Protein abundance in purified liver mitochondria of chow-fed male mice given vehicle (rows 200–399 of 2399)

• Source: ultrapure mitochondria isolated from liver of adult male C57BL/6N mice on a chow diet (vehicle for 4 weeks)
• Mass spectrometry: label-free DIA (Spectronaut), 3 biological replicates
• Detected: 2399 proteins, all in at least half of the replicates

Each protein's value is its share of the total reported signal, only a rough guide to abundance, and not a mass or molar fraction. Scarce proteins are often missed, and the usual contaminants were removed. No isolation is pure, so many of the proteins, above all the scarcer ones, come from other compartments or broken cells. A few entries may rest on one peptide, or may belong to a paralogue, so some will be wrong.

rank	gene	description	abundance (%)	usual location
200	Aadac	Arylacetamide deacetylase	0.11	endoplasmic reticulum and microsome membrane
201	Acsm5	Acyl-coenzyme A synthetase ACSM5, mitochondrial	0.11	mitochondrion
202	Prdx1	Peroxiredoxin-1	0.11	cytoplasm
203	Ces2b	Carboxylic ester hydrolase	0.11	
204	Lrrc59	Leucine-rich repeat-containing protein 59	0.11	microsome membrane and endoplasmic reticulum
205	Ass1	Argininosuccinate synthase	0.11	cytoplasm and cytosol
206	Cyp2d9	Cytochrome P450 2D9	0.11	endoplasmic reticulum and microsome membrane
207	Hsd3b5	NADPH-dependent 3-keto-steroid reductase Hsd3b5	0.11	endoplasmic reticulum and mitochondrion
208	Aldh1b1	Aldehyde dehydrogenase X, mitochondrial	0.11	mitochondrion
209	Ndufb10	NADH dehydrogenase [ubiquinone] 1 beta subcomplex subunit 10	0.1	mitochondrion
210	Idh1	Isocitrate dehydrogenase [NADP] cytoplasmic	0.1	cytoplasm and cytosol
211	Hao1	2-Hydroxyacid oxidase 1	0.1	peroxisome
212	Cyp2f2	Cytochrome P450 2F2	0.1	endoplasmic reticulum and microsome membrane
213	Letm1	Mitochondrial proton/calcium exchanger protein	0.1	mitochondrion
214	Pdia6	Protein disulfide-isomerase A6	0.1	
215	Ces2a	Pyrethroid hydrolase Ces2a	0.1	microsome
216	Gm4952	Glycine N-acyltransferase-like protein	0.098	mitochondrion
217	Mtch2	Mitochondrial carrier homolog 2	0.098	mitochondrion
218	Mmut	Methylmalonyl-CoA mutase, mitochondrial	0.097	mitochondrion and cytoplasm
219	Ddost	Dolichyl-diphosphooligosaccharide--protein glycosyltransferase 48 kDa subunit	0.097	endoplasmic reticulum
220	Ephx1	Epoxide hydrolase 1	0.097	microsome membrane and endoplasmic reticulum
221	Bhmt	Betaine--homocysteine S-methyltransferase 1	0.095	cytoplasm and cytosol
222	Mccc2	Methylcrotonoyl-CoA carboxylase beta chain, mitochondrial	0.095	mitochondrion
223	Amacr	Alpha-methylacyl-CoA racemase	0.094	peroxisome and mitochondrion
224	Ugt2b34	UDP-glucuronosyltransferase	0.094	
225	Nnt	NAD(P) transhydrogenase, mitochondrial	0.094	mitochondrion
226	Immt	MICOS complex subunit Mic60	0.093	mitochondrion
227	Vdac2	Non-selective voltage-gated ion channel VDAC2	0.093	mitochondrion and membrane
228	Kmo	Kynurenine 3-monooxygenase	0.093	mitochondrion
229	Vapa	Vesicle-associated membrane protein-associated protein A	0.091	endoplasmic reticulum and cell membrane
230	Map3k19	Mitogen-activated protein kinase kinase kinase 19	0.091	
231	Aldh9a1	4-trimethylaminobutyraldehyde dehydrogenase	0.09	cytoplasm and cytosol
232	Baat	Bile acid-CoA:amino acid N-acyltransferase	0.089	cytoplasm and cytosol
233	Hsd11b1	11-beta-hydroxysteroid dehydrogenase 1	0.089	endoplasmic reticulum
234	Sod1	Superoxide dismutase [Cu-Zn]	0.088	cytoplasm and nucleus
235	Acad8	Isobutyryl-CoA dehydrogenase, mitochondrial	0.087	mitochondrion
236	Chchd3	MICOS complex subunit Mic19	0.087	mitochondrion and cytoplasm
237	Ndufa8	NADH dehydrogenase [ubiquinone] 1 alpha subcomplex subunit 8	0.087	mitochondrion
238	Coq8a	Atypical kinase COQ8A, mitochondrial	0.086	mitochondrion
239	Slc25a15	Mitochondrial ornithine transporter 1	0.086	mitochondrion
240	Tf	Serotransferrin	0.085	secreted
241	Atad3a	ATPase family AAA domain-containing protein 3A	0.085	mitochondrion
242	Cyp1a2	Cytochrome P450 1A2	0.084	endoplasmic reticulum and microsome membrane
243	Mttp	Microsomal triglyceride transfer protein large subunit	0.084	endoplasmic reticulum and Golgi
244	Aldh5a1	Succinate-semialdehyde dehydrogenase, mitochondrial	0.083	mitochondrion
245	Ndufb3	NADH dehydrogenase [ubiquinone] 1 beta subcomplex subunit 3	0.083	mitochondrion
246	Idh3a	Isocitrate dehydrogenase [NAD] subunit alpha, mitochondrial	0.083	mitochondrion
247	Timm8a1	Mitochondrial import inner membrane translocase subunit Tim8 A	0.082	mitochondrion
248	Pxmp2	Peroxisomal membrane protein 2	0.081	
249	Cpq	Carboxypeptidase Q	0.081	endoplasmic reticulum and Golgi
250	Ndufb6	NADH dehydrogenase [ubiquinone] 1 beta subcomplex subunit 6	0.081	mitochondrion
251	Ndufv1	NADH dehydrogenase [ubiquinone] flavoprotein 1, mitochondrial	0.081	mitochondrion
252	Rpn1	Dolichyl-diphosphooligosaccharide--protein glycosyltransferase subunit 1	0.081	endoplasmic reticulum
253	Mpst	3-mercaptopyruvate sulfurtransferase	0.08	cytoplasm and mitochondrion
254	Ndufb5	NADH dehydrogenase [ubiquinone] 1 beta subcomplex subunit 5, mitochondrial	0.08	mitochondrion
255	Vapb	Vesicle-associated membrane protein-associated protein B	0.08	endoplasmic reticulum
256	Mccc1	Methylcrotonoyl-CoA carboxylase subunit alpha, mitochondrial	0.08	mitochondrion
257	Gulo	L-gulonolactone oxidase	0.08	microsome membrane and endoplasmic reticulum
258	Gpd2	Glycerol-3-phosphate dehydrogenase, mitochondrial	0.08	mitochondrion
259	Rpl12	Large ribosomal subunit protein uL11	0.079	cytoplasm
260	Ndufb8	NADH dehydrogenase [ubiquinone] 1 beta subcomplex subunit 8, mitochondrial	0.078	mitochondrion
261	Bckdhb	2-oxoisovalerate dehydrogenase subunit beta, mitochondrial	0.078	mitochondrion
262	Alb	Albumin	0.078	secreted
263	Atp5f1e	ATP synthase F(1) complex subunit epsilon, mitochondrial	0.077	mitochondrion
264	Grpel1	GrpE protein homolog 1, mitochondrial	0.075	mitochondrion
265	Ndufs2	NADH dehydrogenase [ubiquinone] iron-sulfur protein 2, mitochondrial	0.074	mitochondrion
266	2310009B15Rik	RIKEN cDNA 2310009B15 gene	0.074	
267	Nadk2	NAD kinase 2, mitochondrial	0.074	mitochondrion
268	Sfxn1	Sideroflexin-1	0.074	mitochondrion
269	Ndufs5	NADH dehydrogenase [ubiquinone] iron-sulfur protein 5	0.074	mitochondrion
270	Rpl18	Large ribosomal subunit protein eL18	0.073	cytoplasm and cytosol
271	Cpox	Oxygen-dependent coproporphyrinogen-III oxidase, mitochondrial	0.073	mitochondrion
272	Rplp2	Large ribosomal subunit protein P2	0.073	
273	Oxa1l	Mitochondrial inner membrane protein OXA1L	0.073	mitochondrion
274	Ndufa13	NADH dehydrogenase [ubiquinone] 1 alpha subcomplex subunit 13	0.072	mitochondrion and nucleus
275	Echdc3	Enoyl-CoA hydratase domain-containing protein 3, mitochondrial	0.072	mitochondrion
276	Crot	Peroxisomal carnitine O-octanoyltransferase	0.071	peroxisome
277	Glyctk	Glycerate kinase	0.071	
278	Slc25a11	Mitochondrial 2-oxoglutarate/malate carrier protein	0.071	mitochondrion
279	Lonp2	Lon protease homolog 2, peroxisomal	0.071	peroxisome
280	Ndufs8	NADH dehydrogenase [ubiquinone] iron-sulfur protein 8, mitochondrial	0.07	mitochondrion
281	Por	NADPH--cytochrome P450 reductase	0.07	endoplasmic reticulum
282	Cpt1a	Carnitine O-palmitoyltransferase 1, liver isoform	0.07	mitochondrion
283	Atp5mk	ATP synthase F(0) complex subunit k, mitochondrial	0.069	mitochondrion
284	Cox7c	Cytochrome c oxidase subunit 7C, mitochondrial	0.069	mitochondrion
285	Tecr	Very-long-chain enoyl-CoA reductase	0.069	endoplasmic reticulum
286	Rrbp1	Ribosome-binding protein 1	0.068	endoplasmic reticulum
287	Ndufab1	Acyl carrier protein, mitochondrial	0.067	mitochondrion
288	Cyp3a11	Cytochrome P450 3A11	0.067	endoplasmic reticulum and microsome membrane
289	Hsdl2	Hydroxysteroid dehydrogenase-like protein 2	0.067	peroxisome and mitochondrion
290	Mthfd1	C-1-tetrahydrofolate synthase, cytoplasmic	0.067	cytoplasm
291	Tmt1b	Thiol S-methyltransferase TMT1B	0.067	endoplasmic reticulum and lipid droplet
292	Lrpprc	Leucine-rich PPR motif-containing protein, mitochondrial	0.066	mitochondrion and nucleus
293	Pccb	Propionyl-CoA carboxylase beta chain, mitochondrial	0.065	mitochondrion
294	Rpl7	Large ribosomal subunit protein uL30	0.065	cytoplasm
295	Rdh7	Retinol dehydrogenase 7	0.064	microsome and endoplasmic reticulum
296	Ndufa2	NADH dehydrogenase [ubiquinone] 1 alpha subcomplex subunit 2	0.064	mitochondrion
297	Rpl27a	Large ribosomal subunit protein uL15	0.064	cytoplasm
298	Lactb2	Endoribonuclease LACTB2	0.064	mitochondrion
299	Hibch	3-hydroxyisobutyryl-CoA hydrolase, mitochondrial	0.063	mitochondrion
300	Ppa2	Inorganic pyrophosphatase 2, mitochondrial	0.063	mitochondrion
301	Fam162a	Protein FAM162A	0.063	mitochondrion
302	Uqcr10	Cytochrome b-c1 complex subunit 9	0.062	mitochondrion
303	Canx	Calnexin	0.062	endoplasmic reticulum and mitochondrion
304	Cyp2c37	Cytochrome P450 2C37	0.062	endoplasmic reticulum and microsome membrane
305	Acsl5	Long-chain-fatty-acid--CoA ligase 5	0.062	mitochondrion and endoplasmic reticulum
306	Pon1	Serum paraoxonase/arylesterase 1	0.061	secreted and extracellular space
307	Mdh1	Malate dehydrogenase, cytoplasmic	0.061	cytoplasm and cytosol
308	Ppia	Peptidyl-prolyl cis-trans isomerase A	0.061	cytoplasm and secreted
309	Ptgr3	Prostaglandin reductase-3	0.061	peroxisome
310	Hagh	Hydroxyacylglutathione hydrolase, mitochondrial	0.061	mitochondrion and cytoplasm
311	Iars2	Isoleucine--tRNA ligase, mitochondrial	0.061	mitochondrion
312	Ppif	Peptidyl-prolyl cis-trans isomerase F, mitochondrial	0.061	mitochondrion
313	Cyp2d10	Cytochrome P450 2D10	0.061	endoplasmic reticulum and microsome membrane
314	Fam136a	Protein FAM136A	0.06	
315	Psap	Prosaposin	0.06	secreted and lysosome
316	Acsm2	Acyl-coenzyme A synthetase ACSM2, mitochondrial	0.06	mitochondrion
317	Slc27a5	Long-chain fatty acid transport protein 5	0.06	endoplasmic reticulum and microsome
318	Hyou1	Hypoxia up-regulated protein 1	0.059	endoplasmic reticulum
319	Ndufs4	NADH dehydrogenase [ubiquinone] iron-sulfur protein 4, mitochondrial	0.059	mitochondrion
320	Serpina1b	Alpha-1-antitrypsin 1-2	0.059	secreted
321	Pdia4	Protein disulfide-isomerase A4	0.059	endoplasmic reticulum and melanosome
322	Ociad1	OCIA domain-containing protein 1	0.059	endosome
323	Aldob	Fructose-bisphosphate aldolase B	0.059	cytoplasm and cytosol
324	Ndufa5	NADH dehydrogenase [ubiquinone] 1 alpha subcomplex subunit 5	0.059	mitochondrion
325	Rpl26	Large ribosomal subunit protein uL24	0.058	cytoplasm
326	Ndufa10	NADH dehydrogenase [ubiquinone] 1 alpha subcomplex subunit 10, mitochondrial	0.058	mitochondrion
327	Nat8f1	N-acetyltransferase 8F1	0.058	membrane
328	Pgrmc2	Membrane-associated progesterone receptor component 2	0.058	membrane and nucleus
329	Mpc2	Mitochondrial pyruvate carrier 2	0.057	mitochondrion
330	Ndufs7	NADH dehydrogenase [ubiquinone] iron-sulfur protein 7, mitochondrial	0.057	mitochondrion
331	Rpl19	Large ribosomal subunit protein eL19	0.057	cytoplasm
332	Ndufb11	NADH dehydrogenase [ubiquinone] 1 beta subcomplex subunit 11, mitochondrial	0.057	mitochondrion
333	Acad12	Acyl-Coenzyme A dehydrogenase family, member 12	0.057	
334	Ak4	Adenylate kinase 4, mitochondrial	0.057	mitochondrion
335	Lamp2	Lysosome-associated membrane glycoprotein 2	0.056	lysosome and endosome membrane
336	Vwa8	von Willebrand factor A domain-containing protein 8	0.056	mitochondrion
337	Ca5a	Carbonic anhydrase 5A, mitochondrial	0.056	mitochondrion
338	Rmdn3	Regulator of microtubule dynamics protein 3	0.056	mitochondrion and cytoplasm
339	Ugt3a2	UDP-glucuronosyltransferase 3A2	0.056	membrane
340	Ces1	Liver carboxylesterase 1	0.056	endoplasmic reticulum and cytoplasm
341	Ndufb7	NADH dehydrogenase [ubiquinone] 1 beta subcomplex subunit 7	0.056	mitochondrion
342	Tmem205	Transmembrane protein 205	0.055	membrane
343	Rpl6	Large ribosomal subunit protein eL6	0.055	cytoplasm and cytosol
344	Isoc2a	Isochorismatase domain-containing protein 2A	0.055	cytoplasm and nucleus
345	Cbr4	3-oxoacyl-[acyl-carrier-protein] reductase	0.055	mitochondrion
346	Hdhd3	Haloacid dehalogenase-like hydrolase domain-containing protein 3	0.054	
347	Cept1	Choline/ethanolaminephosphotransferase 1	0.054	endoplasmic reticulum and nucleus
348	Rpl10a	Ribosomal protein	0.054	
349	Prkcsh	Glucosidase 2 subunit beta	0.054	endoplasmic reticulum
350	Acad9	Complex I assembly factor ACAD9, mitochondrial	0.053	mitochondrion
351	Nfu1	NFU1 iron-sulfur cluster scaffold homolog, mitochondrial	0.053	mitochondrion and cytoplasm
352	Cyp2a5	Cyp2a4 protein	0.053	
353	Atp11c	Phospholipid-transporting ATPase 11C	0.053	cell membrane and endoplasmic reticulum
354	Lactb	Serine beta-lactamase-like protein LACTB, mitochondrial	0.052	mitochondrion
355	Rpn2	Dolichyl-diphosphooligosaccharide--protein glycosyltransferase subunit 2	0.052	endoplasmic reticulum
356	Rpl13	Large ribosomal subunit protein eL13	0.052	cytoplasm
357	Rpl8	Large ribosomal subunit protein uL2	0.052	cytoplasm
358	Stt3a	Dolichyl-diphosphooligosaccharide--protein glycosyltransferase subunit STT3A	0.052	endoplasmic reticulum
359	Comt	Catechol O-methyltransferase	0.052	cytoplasm and cell membrane
360	Bckdha	2-oxoisovalerate dehydrogenase subunit alpha	0.052	
361	Pex14	Peroxisomal membrane protein PEX14	0.051	peroxisome
362	Coq9	Ubiquinone biosynthesis protein COQ9, mitochondrial	0.051	mitochondrion
363	Ndufv2	NADH dehydrogenase [ubiquinone] flavoprotein 2, mitochondrial	0.051	mitochondrion
364	Acadsb	Short/branched chain specific acyl-CoA dehydrogenase, mitochondrial	0.051	mitochondrion
365	Rpl23a	Large ribosomal subunit protein uL23	0.051	cytoplasm and nucleus
366	Arg1	Arginase-1	0.05	cytoplasm and cytoplasmic granule
367	Clybl	Citramalyl-CoA lyase, mitochondrial	0.05	mitochondrion
368	Plpbp	Pyridoxal phosphate homeostasis protein	0.05	
369	Cox6a1	Cytochrome c oxidase subunit 6A1, mitochondrial	0.049	mitochondrion
370	Gldc	Glycine dehydrogenase (decarboxylating), mitochondrial	0.049	mitochondrion
371	Acot13	Acyl-coenzyme A thioesterase 13	0.049	cytoplasm and cytosol
372	Ndufa7	NADH dehydrogenase [ubiquinone] 1 alpha subcomplex subunit 7	0.049	mitochondrion
373	Mup20	Major urinary protein 20	0.049	secreted
374	Pdhx	Pyruvate dehydrogenase protein X component, mitochondrial	0.049	mitochondrion
375	Cyp2c70	Cytochrome P450 2C70	0.048	endoplasmic reticulum and microsome membrane
376	Mlycd	Malonyl-CoA decarboxylase, mitochondrial	0.048	cytoplasm and mitochondrion
377	Msra	Mitochondrial peptide methionine sulfoxide reductase	0.048	mitochondrion and cytoplasm
378	Atp5mj	ATP synthase F(0) complex subunit j, mitochondrial	0.048	mitochondrion
379	Apoe	Apolipoprotein E	0.047	secreted and extracellular space
380	Lap3	Cytosol aminopeptidase	0.047	cytoplasm
381	Cyp4a12a	Cytochrome P450 4A12A	0.047	endoplasmic reticulum and microsome membrane
382	Sqor	Sulfide:quinone oxidoreductase, mitochondrial	0.047	mitochondrion
383	Tmem19	Transmembrane protein 19	0.047	membrane
384	Ndufs6	NADH dehydrogenase [ubiquinone] iron-sulfur protein 6, mitochondrial	0.047	mitochondrion
385	Gpt2	Alanine aminotransferase 2	0.047	
386	Rplp0	Large ribosomal subunit protein uL10	0.047	nucleus and cytoplasm
387	Cyp2d22	Cytochrome P450 CYP2D22	0.047	
388	Rpl7a	Large ribosomal subunit protein eL8	0.046	cytoplasm
389	Dnaja3	DnaJ homolog subfamily A member 3, mitochondrial	0.046	mitochondrion and cytoplasm
390	Ndufb9	NADH dehydrogenase [ubiquinone] 1 beta subcomplex subunit 9	0.046	mitochondrion
391	Lonp1	Lon protease homolog, mitochondrial	0.046	mitochondrion
392	Tfam	Transcription factor A, mitochondrial	0.046	mitochondrion and nucleus
393	Hbb-bs	Beta-globin	0.046	
394	Pdia5	Protein disulfide-isomerase A5	0.045	endoplasmic reticulum
395	Dbi	Acyl-CoA-binding protein	0.045	endoplasmic reticulum and Golgi
396	Agmat	Guanidino acid hydrolase, mitochondrial	0.045	mitochondrion
397	Hsd3b3	3 beta-hydroxysteroid dehydrogenase/Delta 5-->4-isomerase type 3	0.045	endoplasmic reticulum and mitochondrion
398	Gpd1l	Glycerol-3-phosphate dehydrogenase 1-like protein	0.044	cytoplasm
399	Sec61b	Protein transport protein Sec61 subunit beta	0.044	endoplasmic reticulum